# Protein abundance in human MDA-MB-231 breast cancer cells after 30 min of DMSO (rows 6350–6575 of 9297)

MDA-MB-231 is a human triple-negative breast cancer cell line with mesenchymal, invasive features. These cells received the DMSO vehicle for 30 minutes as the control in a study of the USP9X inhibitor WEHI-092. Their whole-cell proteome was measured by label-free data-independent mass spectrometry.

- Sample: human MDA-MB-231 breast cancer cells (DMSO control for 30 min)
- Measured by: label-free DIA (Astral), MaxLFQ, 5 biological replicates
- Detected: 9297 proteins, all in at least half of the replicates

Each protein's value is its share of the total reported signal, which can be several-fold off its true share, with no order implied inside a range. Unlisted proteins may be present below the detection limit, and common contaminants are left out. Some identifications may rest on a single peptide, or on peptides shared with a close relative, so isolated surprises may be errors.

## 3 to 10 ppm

| Gene | Name |
| --- | --- |
| ABLIM3 | Actin-binding LIM protein 3 |
| AFF1 | AF4/FMR2 family member 1 |
| ALG11 | GDP-Man:Man(3)GlcNAc(2)-PP-Dol alpha-1,2-mannosyltransferase |
| ALG3 | Dol-P-Man:Man(5)GlcNAc(2)-PP-Dol alpha-1,3-mannosyltransferase |
| AMZ2 | Archaemetzincin-2 |
| ANGPTL2 | Angiopoietin-related protein 2 |
| ANKRD39 | Ankyrin repeat domain-containing protein 39 |
| ANKRD44 | Serine/threonine-protein phosphatase 6 regulatory ankyrin repeat subunit B |
| ANOS1 | Anosmin-1 |
| APBB1 | Amyloid beta precursor protein binding family B member 1 |
| APTX | Aprataxin |
| ARB2A | Cotranscriptional regulator ARB2A |
| ARHGAP27 | Rho GTPase-activating protein 27 |
| ARHGAP32 | Rho GTPase-activating protein 32 |
| ARHGEF5 | Rho guanine nucleotide exchange factor 5 |
| ASCC1 | Activating signal cointegrator 1 complex subunit 1 |
| ATG4A | Cysteine protease ATG4A |
| ATP8B1 | Phospholipid-transporting ATPase IC |
| BBS2 | BBSome complex member BBS2 |
| BOLA1 | BolA-like protein 1 |
| C18orf32 | UPF0729 protein C18orf32 |
| C1orf174 | UPF0688 protein C1orf174 |
| C2orf69 | Mitochondrial protein C2orf69 |
| C2orf76 | UPF0538 protein C2orf76 |
| CALCOCO1 | Calcium-binding and coiled-coil domain-containing protein 1 |
| CD164 | Sialomucin core protein 24 |
| CD40 | Tumor necrosis factor receptor superfamily member 5 |
| CHURC1 | Protein Churchill |
| CLN6 | Ceroid-lipofuscinosis neuronal protein 6 |
| CNOT8 | CCR4-NOT transcription complex subunit 8 |
| COQ3 | Ubiquinone biosynthesis O-methyltransferase, mitochondrial |
| COX7B | Cytochrome c oxidase subunit 7B, mitochondrial |
| CRCP | DNA-directed RNA polymerase III subunit RPC9 |
| CRTC2 | CREB-regulated transcription coactivator 2 |
| CST2 | Cystatin-SA |
| CTNNAL1 | Alpha-catulin |
| CYP4V2 | Cytochrome P450 4V2 |
| DCP2 | m7GpppN-mRNA hydrolase |
| DDX59 | Probable ATP-dependent RNA helicase DDX59 |
| DHX40 | Probable ATP-dependent RNA helicase DHX40 |
| DIP2A | Disco-interacting protein 2 homolog A |
| DIPK2A | Divergent protein kinase domain 2A |
| DLC1 | Rho GTPase-activating protein 7 |
| DNA2 | DNA replication ATP-dependent helicase/nuclease DNA2 |
| DNAL1 | Dynein axonemal light chain 1 |
| DNASE1L1 | Deoxyribonuclease-1-like 1 |
| DNLZ | DNL-type zinc finger protein |
| DOCK11 | Dedicator of cytokinesis protein 11 |
| DTL | Denticleless protein homolog |
| ELMO1 | Engulfment and cell motility protein 1 |
| ELOVL7 | Very long chain fatty acid elongase 7 |
| ENTR1 | Endosome-associated-trafficking regulator 1 |
| EPB41L5 | Band 4.1-like protein 5 |
| ESS2 | Splicing factor ESS-2 homolog |
| EXTL3 | Exostosin-like 3 |
| FAM161A | Protein FAM161A |
| FAM169A | Soluble lamin-associated protein of 75 kDa |
| FAM171A1 | Protein FAM171A1 |
| FAM241B | Protein FAM241B |
| FBXL20 | F-box/LRR-repeat protein 20 |
| FBXO45 | F-box/SPRY domain-containing protein 1 |
| FKBPL | FK506-binding protein-like |
| FRA10AC1 | Protein FRA10AC1 |
| FZD1 | Frizzled-1 |
| FZD6 | Frizzled-6 |
| FZD7 | Frizzled-7 |
| GALK2 | N-acetylgalactosamine kinase |
| GET1 | Guided entry of tail-anchored proteins factor 1 |
| GIGYF1 | GRB10-interacting GYF protein 1 |
| GMEB2 | Glucocorticoid modulatory element-binding protein 2 |
| GPR180 | Integral membrane protein GPR180 |
| GPRC5C | G-protein coupled receptor family C group 5 member C |
| GUF1 | Translation factor GUF1, mitochondrial |
| HELZ | Probable helicase with zinc finger domain |
| HLA-DMA | HLA class II histocompatibility antigen, DM alpha chain |
| HLA-DPA1 | HLA class II histocompatibility antigen, DP alpha 1 chain |
| HOMER1 | Homer protein homolog 1 |
| HSPG2 | Basement membrane-specific heparan sulfate proteoglycan core protein |
| IFRD2 | Interferon-related developmental regulator 2 |
| IFT52 | Intraflagellar transport protein 52 homolog |
| IMPACT | Protein IMPACT |
| ING1 | Inhibitor of growth protein 1 |
| ING5 | Inhibitor of growth protein 5 |
| INO80C | INO80 complex subunit C |
| JARID2 | Protein Jumonji |
| JMY | Junction-mediating and -regulatory protein |
| JTB | Protein JTB |
| JUNB | Transcription factor JunB |
| KATNA1 | Katanin p60 ATPase-containing subunit A1 |
| KDM4A | Lysine-specific demethylase 4A |
| KIDINS220 | Kinase D-interacting substrate of 220 kDa |
| KIF18B | Kinesin-like protein KIF18B |
| LAYN | Layilin |
| LOX | Protein-lysine 6-oxidase |
| LPIN2 | Phosphatidate phosphatase LPIN2 |
| LRRC8E | Volume-regulated anion channel subunit LRRC8E |
| LRRIQ3 | Leucine-rich repeat and IQ domain-containing protein 3 |
| MAD2L1BP | MAD2L1-binding protein |
| MAN2C1 | Alpha-mannosidase 2C1 |
| MANBAL | Protein MANBAL |
| MAP2K6 | Dual specificity mitogen-activated protein kinase kinase 6 |
| MAP3K2 | Mitogen-activated protein kinase kinase kinase 2 |
| MAP3K3 | Mitogen-activated protein kinase kinase kinase 3 |
| MAU2 | MAU2 chromatid cohesion factor homolog |
| MB21D2 | Nucleotidyltransferase MB21D2 |
| MBNL2 | Muscleblind-like protein 2 |
| MEAF6 | Chromatin modification-related protein MEAF6 |
| MED31 | Mediator of RNA polymerase II transcription subunit 31 |
| MED7 | Mediator of RNA polymerase II transcription subunit 7 |
| MEST | Mesoderm-specific transcript homolog protein |
| METTL18 | Histidine protein methyltransferase 1 homolog |
| MEX3D | RNA-binding protein MEX3D |
| MFSD12 | Major facilitator superfamily domain-containing protein 12 |
| MFSD8 | Major facilitator superfamily domain-containing protein 8 |
| MIS18A | Protein Mis18-alpha |
| MISP | Mitotic interactor and substrate of PLK1 |
| MORC2 | ATPase MORC2 |
| MORC4 | MORC family CW-type zinc finger protein 4 |
| MPLKIP | M-phase-specific PLK1-interacting protein |
| MT-ND3 | NADH-ubiquinone oxidoreductase chain 3 |
| MT1X | Metallothionein-1X |
| NAA80 | N-alpha-acetyltransferase 80 |
| NAB2 | NGFI-A-binding protein 2 |
| NABP2 | SOSS complex subunit B1 |
| NCBP2AS2 | Protein NCBP2AS2 |
| NKAPD1 | Uncharacterized protein NKAPD1 |
| NKTR | NK-tumor recognition protein |
| NOPCHAP1 | NOP protein chaperone 1 |
| NSD3 | Histone-lysine N-methyltransferase NSD3 |
| NSUN3 | tRNA (cytosine(34)-C(5))-methyltransferase, mitochondrial |
| NUMBL | Numb-like protein |
| OASL | 2'-5'-oligoadenylate synthase-like protein |
| ORC5 | Origin recognition complex subunit 5 |
| OSBPL5 | Oxysterol-binding protein-related protein 5 |
| PACC1 | Proton-activated chloride channel |
| PAN3 | PAN2-PAN3 deadenylation complex subunit PAN3 |
| PCCB | Propionyl-CoA carboxylase beta chain, mitochondrial |
| PCDHGB1 | Protocadherin gamma-B1 |
| PCTP | Phosphatidylcholine transfer protein |
| PHKA2 | Phosphorylase b kinase regulatory subunit alpha, liver isoform |
| PHYH | Phytanoyl-CoA dioxygenase, peroxisomal |
| PIK3CB | Phosphatidylinositol 4,5-bisphosphate 3-kinase catalytic subunit beta isoform |
| PISD | Phosphatidylserine decarboxylase proenzyme, mitochondrial |
| PKP4 | Plakophilin-4 |
| PLCG2 | 1-phosphatidylinositol 4,5-bisphosphate phosphodiesterase gamma-2 |
| PLEK2 | Pleckstrin-2 |
| PLEKHO2 | Pleckstrin homology domain-containing family O member 2 |
| PLPP2 | Phospholipid phosphatase 2 |
| PNPLA8 | Calcium-independent phospholipase A2-gamma |
| POMGNT1 | Protein O-linked-mannose beta-1,2-N-acetylglucosaminyltransferase 1 |
| POP5 | Ribonuclease P/MRP protein subunit POP5 |
| PPIP5K1 | Inositol hexakisphosphate and diphosphoinositol-pentakisphosphate kinase 1 |
| PPP1R3D | Protein phosphatase 1 regulatory subunit 3D |
| PPP1R9A | Neurabin-1 |
| PPP3CC | Serine/threonine-protein phosphatase 2B catalytic subunit gamma isoform |
| PRMT6 | Protein arginine N-methyltransferase 6 |
| PRXL2C | Peroxiredoxin-like 2C |
| PSMC3IP | Homologous-pairing protein 2 homolog |
| R3HDM4 | R3H domain-containing protein 4 |
| RAB9B | Ras-related protein Rab-9B |
| RBIS | Ribosomal biogenesis factor |
| RCHY1 | RING finger and CHY zinc finger domain-containing protein 1 |
| RECQL5 | ATP-dependent DNA helicase Q5 |
| RGS19 | Regulator of G-protein signaling 19 |
| RHBDD2 | Rhomboid domain-containing protein 2 |
| RILPL2 | RILP-like protein 2 |
| RNF10 | E3 ubiquitin-protein ligase RNF10 |
| RPS6KA5 | Ribosomal protein S6 kinase alpha-5 |
| RTN4IP1 | NAD(P)H oxidoreductase RTN4IP1, mitochondrial |
| SAC3D1 | SAC3 domain-containing protein 1 |
| SAT2 | Thialysine N-epsilon-acetyltransferase |
| SDR39U1 | Epimerase family protein SDR39U1 |
| SECISBP2L | Selenocysteine insertion sequence-binding protein 2-like |
| SETDB1 | Histone-lysine N-methyltransferase SETDB1 |
| SGO1 | Shugoshin 1 |
| SGO2 | Shugoshin 2 |
| SIAE | Sialate O-acetylesterase |
| SIX4 | Homeobox protein SIX4 |
| SLC38A4 | Sodium-coupled neutral amino acid transporter 4 |
| SLC66A3 | Solute carrier family 66 member 3 |
| SNAP47 | Synaptosomal-associated protein 47 |
| SNUPN | Snurportin-1 |
| SOS2 | Son of sevenless homolog 2 |
| SPRYD3 | SPRY domain-containing protein 3 |
| SQLE | Squalene monooxygenase |
| STARD7 | StAR-related lipid transfer protein 7, mitochondrial |
| STIM2 | Stromal interaction molecule 2 |
| STK35 | Serine/threonine-protein kinase 35 |
| STMN3 | Stathmin-3 |
| SULT1A3/SULT1A4 | Sulfotransferase 1A3 |
| SUV39H1 | Histone-lysine N-methyltransferase SUV39H1 |
| TAOK2 | Serine/threonine-protein kinase TAO2 |
| TBL1X | F-box-like/WD repeat-containing protein TBL1X |
| TCF20 | Transcription factor 20 |
| TCF3 | Transcription factor E2-alpha |
| TDRP | Testis development-related protein |
| TECPR2 | Tectonin beta-propeller repeat-containing protein 2 |
| TEDC1 | Tubulin epsilon and delta complex protein 1 |
| TLR2 | Toll-like receptor 2 |
| TMEM120A | Transmembrane protein 120A |
| TMEM129 | E3 ubiquitin-protein ligase TM129 |
| TMEM160 | Transmembrane protein 160 |
| TMEM161A | Transmembrane protein 161A |
| TMEM237 | Transmembrane protein 237 |
| TRIM5 | Tripartite motif-containing protein 5 |
| TRIM59 | Tripartite motif-containing protein 59 |
| TRMU | Mitochondrial tRNA-specific 2-thiouridylase 1 |
| TTC21B | Tetratricopeptide repeat protein 21B |
| UGGT2 | UDP-glucose:glycoprotein glucosyltransferase 2 |
| USP3 | Ubiquitin carboxyl-terminal hydrolase 3 |
| USP6NL | USP6 N-terminal-like protein |
| VSNL1 | Visinin-like protein 1 |
| WDTC1 | WD and tetratricopeptide repeats protein 1 |
| WNK2 | Serine/threonine-protein kinase WNK2 |
| WRAP73 | WD repeat-containing protein WRAP73 |
| XPC | DNA repair protein complementing XP-C cells |
| YEATS2 | YEATS domain-containing protein 2 |
| ZBTB1 | Zinc finger and BTB domain-containing protein 1 |
| ZBTB17 | Zinc finger and BTB domain-containing protein 17 |
| ZCCHC24 | Zinc finger CCHC domain-containing protein 24 |
| ZFP36L2 | mRNA decay activator protein ZFP36L2 |
| ZHX3 | Zinc fingers and homeoboxes protein 3 |
| ZMYM1 | Zinc finger MYM-type protein 1 |
| ZNF346 | Zinc finger protein 346 |
| ZNF629 | Zinc finger protein 629 |
| ZNRF1 | E3 ubiquitin-protein ligase ZNRF1 |